# Hydroxyacetone phosphate

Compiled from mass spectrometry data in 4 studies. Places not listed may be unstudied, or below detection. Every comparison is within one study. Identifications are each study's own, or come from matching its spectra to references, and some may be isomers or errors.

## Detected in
  lung (Mus musculus): 1 study
  embryonic liver (Mus musculus): 1 study
  embryonic cerebrospinal fluid (Mus musculus): 1 study
  blood serum (Mus musculus): 1 study
  liver (Rattus norvegicus): 1 study
  cultured cells (Trypanosoma brucei brucei): 1 study